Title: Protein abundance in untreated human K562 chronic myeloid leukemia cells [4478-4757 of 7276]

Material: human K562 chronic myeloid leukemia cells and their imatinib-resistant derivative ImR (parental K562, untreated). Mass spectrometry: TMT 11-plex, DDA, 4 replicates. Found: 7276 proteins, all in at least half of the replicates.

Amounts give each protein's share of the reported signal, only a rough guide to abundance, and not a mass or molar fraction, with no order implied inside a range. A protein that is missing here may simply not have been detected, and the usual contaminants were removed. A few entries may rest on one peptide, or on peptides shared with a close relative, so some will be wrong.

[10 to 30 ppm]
Gene	Accession	Description
ABRAXAS2	Q15018	BRISC complex subunit Abraxas 2
ACAP1	Q15027	Arf-GAP with coiled-coil, ANK repeat and PH domain-containing protein 1
ADA	P00813	Adenosine deaminase
ADAMTSL4	Q6UY14	ADAMTS-like protein 4
ADGRE2	Q9UHX3	Adhesion G protein-coupled receptor E2
ADISSP	Q9GZN8	Adipose-secreted signaling protein
AGTRAP	Q6RW13	Type-1 angiotensin II receptor-associated protein
AIFM2	Q9BRQ8	Ferroptosis suppressor protein 1
AKAP17A	Q02040	A-kinase anchor protein 17A
ALG10	Q5BKT4	Dol-P-Glc:Glc(2)Man(9)GlcNAc(2)-PP-Dol alpha-1,2-glucosyltransferase
ALG9	Q9H6U8	Alpha-1,2-mannosyltransferase ALG9
ANAPC5	Q9UJX4	Anaphase-promoting complex subunit 5
ANKRD50	Q9ULJ7	Ankyrin repeat domain-containing protein 50
APCS	P02743	Serum amyloid P-component
ARPC5L	Q9BPX5	Actin-related protein 2/3 complex subunit 5-like protein
ARSA	P15289	Arylsulfatase A
ASAP1	Q9ULH1	Arf-GAP with SH3 domain, ANK repeat and PH domain-containing protein 1
ATAD1	Q8NBU5	Outer mitochondrial transmembrane helix translocase
ATAD2B	Q9ULI0	ATPase family AAA domain-containing protein 2B
ATAD5	Q96QE3	ATPase family AAA domain-containing protein 5
ATF2	P15336	Cyclic AMP-dependent transcription factor ATF-2
ATP1B1	P05026	Sodium/potassium-transporting ATPase subunit beta-1
ATP2C1	P98194	Calcium-transporting ATPase type 2C member 1
ATP6V0D1	P61421	V-type proton ATPase subunit d 1
BAG5	Q9UL15	BAG family molecular chaperone regulator 5
BCAR1	P56945	Breast cancer anti-estrogen resistance protein 1
BCKDHA	P12694	2-oxoisovalerate dehydrogenase subunit alpha, mitochondrial
BCS1L	Q9Y276	Mitochondrial chaperone BCS1
BRF2	Q9HAW0	Transcription factor IIIB 50 kDa subunit
BRI3BP	Q8WY22	BRI3-binding protein
CA13	Q8N1Q1	Carbonic anhydrase 13
CAB39	Q9Y376	Calcium-binding protein 39
CAND2	O75155	Cullin-associated NEDD8-dissociated protein 2
CCDC18	Q5T9S5	Coiled-coil domain-containing protein 18
CCDC8	Q9H0W5	Coiled-coil domain-containing protein 8
CCDC97	Q96F63	Coiled-coil domain-containing protein 97
CD69	Q07108	Early activation antigen CD69
CDC25C	P30307	M-phase inducer phosphatase 3
CDCP1	Q9H5V8	CUB domain-containing protein 1
CDK7	P50613	Cyclin-dependent kinase 7
CEP135	Q66GS9	Centrosomal protein of 135 kDa
CHMP2B	Q9UQN3	Charged multivesicular body protein 2b
CHTOP	Q9Y3Y2	Chromatin target of PRMT1 protein
CIT	O14578	Citron Rho-interacting kinase
CLIC2	O15247	Chloride intracellular channel protein 2
CLYBL	Q8N0X4	Citramalyl-CoA lyase, mitochondrial
CMTR2	Q8IYT2	Cap-specific mRNA (nucleoside-2'-O-)-methyltransferase 2
CNNM4	Q6P4Q7	Metal transporter CNNM4
COG2	Q14746	Conserved oligomeric Golgi complex subunit 2
COG8	Q96MW5	Conserved oligomeric Golgi complex subunit 8
COL6A1	P12109	Collagen alpha-1(VI) chain
COQ6	Q9Y2Z9	Ubiquinone biosynthesis monooxygenase COQ6, mitochondrial
COQ8A	Q8NI60	Atypical kinase COQ8A, mitochondrial
CSNK1G3	Q9Y6M4	Casein kinase I isoform gamma-3
DDRGK1	Q96HY6	DDRGK domain-containing protein 1
DHX34	Q14147	Probable ATP-dependent RNA helicase DHX34
DHX40	Q8IX18	Probable ATP-dependent RNA helicase DHX40
DICER1	Q9UPY3	Endoribonuclease Dicer
DIS3L	Q8TF46	DIS3-like exonuclease 1
DLGAP4	Q9Y2H0	Disks large-associated protein 4
DMAC2	Q9NW81	Distal membrane-arm assembly complex protein 2
DMXL2	Q8TDJ6	DmX-like protein 2
DNAJC13	O75165	DnaJ homolog subfamily C member 13
DNPH1	O43598	5-hydroxymethyl-dUMP N-hydrolase
DTNBP1	Q96EV8	Dysbindin
DTX2	Q86UW9	Probable E3 ubiquitin-protein ligase DTX2
EHBP1	Q8NDI1	EH domain-binding protein 1
EIF2AK4	Q9P2K8	eIF-2-alpha kinase GCN2
EIF4EBP2	Q13542	Eukaryotic translation initiation factor 4E-binding protein 2
ELP6	Q0PNE2	Elongator complex protein 6
FAM234A	Q9H0X4	Protein FAM234A
FAM3A	P98173	Protein FAM3A
FAM8A1	Q9UBU6	Protein FAM8A1
FAT1	Q14517	Protocadherin Fat 1
FBXO6	Q9NRD1	F-box only protein 6
FBXO9	Q9UK97	F-box only protein 9
FEM1B	Q9UK73	Protein fem-1 homolog B
FNTB	P49356	Protein farnesyltransferase subunit beta
FTO	Q9C0B1	Alpha-ketoglutarate-dependent dioxygenase FTO
FYCO1	Q9BQS8	FYVE and coiled-coil domain-containing protein 1
GATB	O75879	Glutamyl-tRNA(Gln) amidotransferase subunit B, mitochondrial
GCLC	P48506	Glutamate--cysteine ligase catalytic subunit
GDAP2	Q9NXN4	Ganglioside-induced differentiation-associated protein 2
GM2A	P17900	Ganglioside GM2 activator
GNAQ	P50148	Guanine nucleotide-binding protein G(q) subunit alpha
GOLGA7	Q7Z5G4	Golgin subfamily A member 7
GOLGB1	Q14789	Golgin subfamily B member 1
GOSR2	O14653	Golgi SNAP receptor complex member 2
GRM1	Q13255	Metabotropic glutamate receptor 1
GXYLT1	Q4G148	Glucoside xylosyltransferase 1
HAUS7	Q99871	HAUS augmin-like complex subunit 7
HECTD1	Q9ULT8	E3 ubiquitin-protein ligase HECTD1
HINT2	Q9BX68	Adenosine 5'-monophosphoramidase HINT2
HLA-E	P13747	HLA class I histocompatibility antigen, alpha chain E
HOMER1	Q86YM7	Homer protein homolog 1
IFT172	Q9UG01	Intraflagellar transport protein 172 homolog
IGSF1	Q8N6C5	Immunoglobulin superfamily member 1
IKBIP	Q70UQ0	Inhibitor of nuclear factor kappa-B kinase-interacting protein
ILRUN	Q9H6K1	Protein ILRUN
IRAK1	P51617	Interleukin-1 receptor-associated kinase 1
ISG15	P05161	Ubiquitin-like protein ISG15
KAT5	Q92993	Histone acetyltransferase KAT5
KHDC4	Q7Z7F0	KH homology domain-containing protein 4
KHK	P50053	Ketohexokinase
KIAA0319L	Q8IZA0	Dyslexia-associated protein KIAA0319-like protein
KLHL36	Q8N4N3	Kelch-like protein 36
KRTCAP2	Q8N6L1	Dolichyl-diphosphooligosaccharide--protein glycosyltransferase subunit KCP2
KSR1	Q8IVT5	Kinase suppressor of Ras 1
LDAF1	Q96B96	Lipid droplet assembly factor 1
LIG4	P49917	DNA ligase 4
LIMK2	P53671	LIM domain kinase 2
LMBRD2	Q68DH5	G-protein coupled receptor-associated protein LMBRD2
LPCAT3	Q6P1A2	Lysophospholipid acyltransferase 5
LRIF1	Q5T3J3	Ligand-dependent nuclear receptor-interacting factor 1
LRRC40	Q9H9A6	Leucine-rich repeat-containing protein 40
LRRC42	Q9Y546	Leucine-rich repeat-containing protein 42
LZTS2	Q9BRK4	Leucine zipper putative tumor suppressor 2
MAN2A1	Q16706	Alpha-mannosidase 2
MAN2B2	Q9Y2E5	Epididymis-specific alpha-mannosidase
MED25	Q71SY5	Mediator of RNA polymerase II transcription subunit 25
MGAT2	Q10469	Alpha-1,6-mannosyl-glycoprotein 2-beta-N-acetylglucosaminyltransferase
MICAL3	Q7RTP6	[F-actin]-monooxygenase MICAL3
MINDY3	Q9H8M7	Ubiquitin carboxyl-terminal hydrolase MINDY-3
MOCS2	O96033	Molybdopterin synthase sulfur carrier subunit
MRRF	Q96E11	Ribosome-recycling factor, mitochondrial
MTAP	Q13126	S-methyl-5'-thioadenosine phosphorylase
MTMR9	Q96QG7	Myotubularin-related protein 9
MTO1	Q9Y2Z2	5-taurinomethyluridine-[tRNA] synthase subunit MTO1, mitochondrial
MYCBP2	O75592	E3 ubiquitin-protein ligase MYCBP2
N4BP1	O75113	NEDD4-binding protein 1
NAA30	Q147X3	N-alpha-acetyltransferase 30
NDUFA2	O43678	NADH dehydrogenase [ubiquinone] 1 alpha subcomplex subunit 2
NDUFV3	P56181	NADH dehydrogenase [ubiquinone] flavoprotein 3, mitochondrial
NEDD1	Q8NHV4	Protein NEDD1
NEK7	Q8TDX7	Serine/threonine-protein kinase Nek7
NFYA	P23511	Nuclear transcription factor Y subunit alpha
NNMT	P40261	Nicotinamide N-methyltransferase
NRM	Q8IXM6	Nurim
NSMCE3	Q96MG7	Non-structural maintenance of chromosomes element 3 homolog
OFD1	O75665	Centriole and centriolar satellite protein OFD1
OPTN	Q96CV9	Optineurin
ORC4	O43929	Origin recognition complex subunit 4
OTUD6B	Q8N6M0	Deubiquitinase OTUD6B
PACC1	Q9H813	Proton-activated chloride channel
PAGE1	O75459	P antigen family member 1
PANK2	Q9BZ23	Pantothenate kinase 2, mitochondrial
PBLD	P30039	Phenazine biosynthesis-like domain-containing protein
PEDS1	A5PLL7	Plasmanylethanolamine desaturase 1
PEX5	P50542	Peroxisomal targeting signal 1 receptor
PHC1	P78364	Polyhomeotic-like protein 1
PINX1	Q96BK5	PIN2/TERF1-interacting telomerase inhibitor 1
PLIN2	Q99541	Perilipin-2
POLR3C	Q9BUI4	DNA-directed RNA polymerase III subunit RPC3
PRKAR1B	P31321	cAMP-dependent protein kinase type I-beta regulatory subunit
PROSER2	Q86WR7	Proline and serine-rich protein 2
PRRC2B	Q5JSZ5	Protein PRRC2B
PTDSS1	P48651	Phosphatidylserine synthase 1
PUS10	Q3MIT2	tRNA pseudouridine synthase Pus10
QSER1	Q2KHR3	Glutamine and serine-rich protein 1
RAB12	Q6IQ22	Ras-related protein Rab-12
RAB28	P51157	Ras-related protein Rab-28
RAD9A	Q99638	Cell cycle checkpoint control protein RAD9A
RAI14	Q9P0K7	Ankycorbin
RALGAPB	Q86X10	Ral GTPase-activating protein subunit beta
RBM42	Q9BTD8	RNA-binding protein 42
RCN1	Q15293	Reticulocalbin-1
RDH13	Q8NBN7	Retinol dehydrogenase 13
REEP3	Q6NUK4	Receptor expression-enhancing protein 3
RFXAP	O00287	Regulatory factor X-associated protein
RNASEH2A	O75792	Ribonuclease H2 subunit A
RPUSD3	Q6P087	Mitochondrial mRNA pseudouridine synthase RPUSD3
SAMHD1	Q9Y3Z3	Deoxynucleoside triphosphate triphosphohydrolase SAMHD1
SAP130	Q9H0E3	Histone deacetylase complex subunit SAP130
SCAP	Q12770	Sterol regulatory element-binding protein cleavage-activating protein
SEC11C	Q9BY50	Signal peptidase complex catalytic subunit SEC11C
SERGEF	Q9UGK8	Secretion-regulating guanine nucleotide exchange factor
SF3B6	Q9Y3B4	Splicing factor 3B subunit 6
SFXN3	Q9BWM7	Sideroflexin-3
SH3BP1	Q9Y3L3	SH3 domain-binding protein 1
SIRT5	Q9NXA8	NAD-dependent protein deacylase sirtuin-5, mitochondrial
SKA3	Q8IX90	Spindle and kinetochore-associated protein 3
SLC30A5	Q8TAD4	Proton-coupled zinc antiporter SLC30A5
SLC37A4	O43826	Glucose-6-phosphate exchanger SLC37A4
SNRPC	P09234	U1 small nuclear ribonucleoprotein C
SNTB2	Q13425	Beta-2-syntrophin
SNX17	Q15036	Sorting nexin-17
SNX8	Q9Y5X2	Sorting nexin-8
SPAG7	O75391	Sperm-associated antigen 7
SPOP	O43791	Speckle-type POZ protein
SRC	P12931	Proto-oncogene tyrosine-protein kinase Src
SREK1IP1	Q8N9Q2	Protein SREK1IP1
SSX2	Q16385	Protein SSX2
STAT6	P42226	Signal transducer and activator of transcription 6
STK11IP	Q8N1F8	Serine/threonine-protein kinase 11-interacting protein
SUOX	P51687	Sulfite oxidase, mitochondrial
SYNRG	Q9UMZ2	Synergin gamma
TAF1	P21675	Transcription initiation factor TFIID subunit 1
TAPBP	O15533	Tapasin
TBL1X	O60907	F-box-like/WD repeat-containing protein TBL1X
TCF25	Q9BQ70	Ribosome quality control complex subunit TCF25
TFB1M	Q8WVM0	Dimethyladenosine transferase 1, mitochondrial
TFDP1	Q14186	Transcription factor Dp-1
TLCD4	Q96MV1	TLC domain-containing protein 4
TMEM115	Q12893	Transmembrane protein 115
TMEM131	Q92545	Transmembrane protein 131
TMEM205	Q6UW68	Transmembrane protein 205
TOLLIP	Q9H0E2	Toll-interacting protein
TRABD	Q9H4I3	TraB domain-containing protein
TRIP4	Q15650	Activating signal cointegrator 1
TROAP	Q12815	Tastin
TTI2	Q6NXR4	TELO2-interacting protein 2
TXNL4A	P83876	Thioredoxin-like protein 4A
TYK2	P29597	Non-receptor tyrosine-protein kinase TYK2
TYW1	Q9NV66	S-adenosyl-L-methionine-dependent tRNA 4-demethylwyosine synthase TYW1
UBE2R2	Q712K3	Ubiquitin-conjugating enzyme E2 R2
UBP1	Q9NZI7	Upstream-binding protein 1
UBR1	Q8IWV7	E3 ubiquitin-protein ligase UBR1
UQCC1	Q9NVA1	Ubiquinol-cytochrome c reductase complex assembly factor 1
USP1	O94782	Ubiquitin carboxyl-terminal hydrolase 1
VIPAS39	Q9H9C1	Spermatogenesis-defective protein 39 homolog
VPS25	Q9BRG1	Vacuolar protein-sorting-associated protein 25
VTI1B	Q9UEU0	Vesicle transport through interaction with t-SNAREs homolog 1B
VWDE	Q8N2E2	von Willebrand factor D and EGF domain-containing protein
WDR81	Q562E7	WD repeat-containing protein 81
WDR87	Q6ZQQ6	WD repeat-containing protein 87
WIPF1	O43516	WAS/WASL-interacting protein family member 1
ZBTB48	P10074	Zinc finger and BTB domain-containing protein 48
ZDHHC13	Q8IUH4	Palmitoyltransferase ZDHHC13
ZFPM2	Q8WW38	Zinc finger protein ZFPM2
ZMYM2	Q9UBW7	Zinc finger MYM-type protein 2
ZNF385A	Q96PM9	Zinc finger protein 385A

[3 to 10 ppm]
Gene name	Accession	Protein name
ACE	P12821	Angiotensin-converting enzyme
AFF4	Q9UHB7	AF4/FMR2 family member 4
AIDA	Q96BJ3	Axin interactor, dorsalization-associated protein
AK4	P27144	Adenylate kinase 4, mitochondrial
ARHGAP45	Q92619	Rho GTPase-activating protein 45
ARHGEF12	Q9NZN5	Rho guanine nucleotide exchange factor 12
BAG1	Q99933	BAG family molecular chaperone regulator 1
CBX4	O00257	E3 SUMO-protein ligase CBX4
COL6A3	P12111	Collagen alpha-3(VI) chain
CPEB4	Q17RY0	Cytoplasmic polyadenylation element-binding protein 4
CRBN	Q96SW2	Protein cereblon
DERPC	P0CG12	Decreased expression in renal and prostate cancer protein
DNMBP	Q6XZF7	Dynamin-binding protein
DPY19L1	Q2PZI1	Protein C-mannosyl-transferase DPY19L1
DSTYK	Q6XUX3	Dual serine/threonine and tyrosine protein kinase
FAM83D	Q9H4H8	Protein FAM83D
GCFC2	P16383	Intron Large complex component GCFC2
GDF15	Q99988	Growth/differentiation factor 15
GDPD1	Q8N9F7	Lysophospholipase D GDPD1
GMEB1	Q9Y692	Glucocorticoid modulatory element-binding protein 1
GTF2H3	Q13889	General transcription factor IIH subunit 3
HMG20B	Q9P0W2	SWI/SNF-related matrix-associated actin-dependent regulator of chromatin subfamily E member 1-related
IKBKG	Q9Y6K9	NF-kappa-B essential modulator
INTS12	Q96CB8	Integrator complex subunit 12
INTS8	Q75QN2	Integrator complex subunit 8
ITPK1	Q13572	Inositol-tetrakisphosphate 1-kinase
JMJD4	Q9H9V9	2-oxoglutarate and iron-dependent oxygenase JMJD4
MANBA	O00462	Beta-mannosidase
METTL1	Q9UBP6	tRNA (guanine-N(7)-)-methyltransferase
MRPL4	Q9BYD3	Large ribosomal subunit protein uL4m
MTRR	Q9UBK8	Methionine synthase reductase
NDUFB8	O95169	NADH dehydrogenase [ubiquinone] 1 beta subcomplex subunit 8, mitochondrial
NF2	P35240	Merlin
OSTM1	Q86WC4	Osteopetrosis-associated transmembrane protein 1
PLCD1	P51178	1-phosphatidylinositol 4,5-bisphosphate phosphodiesterase delta-1
PNPO	Q9NVS9	Pyridoxine-5'-phosphate oxidase
POLR2M	P0CAP2	DNA-directed RNA polymerase II subunit GRINL1A
RNF5	Q99942	E3 ubiquitin-protein ligase RNF5
SLC25A46	Q96AG3	Mitochondrial outer membrane protein SLC25A46
SLC39A14	Q15043	Metal cation symporter ZIP14
STAM2	O75886	Signal transducing adapter molecule 2
STBD1	O95210	Starch-binding domain-containing protein 1
TANK	Q92844	TRAF family member-associated NF-kappa-B activator
TAOK2	Q9UL54	Serine/threonine-protein kinase TAO2
TEAD3	Q99594	Transcriptional enhancer factor TEF-5
TRAF4	Q9BUZ4	TNF receptor-associated factor 4
USP38	Q8NB14	Ubiquitin carboxyl-terminal hydrolase 38
XPNPEP3	Q9NQH7	Xaa-Pro aminopeptidase 3
ZNF672	Q499Z4	Zinc finger protein 672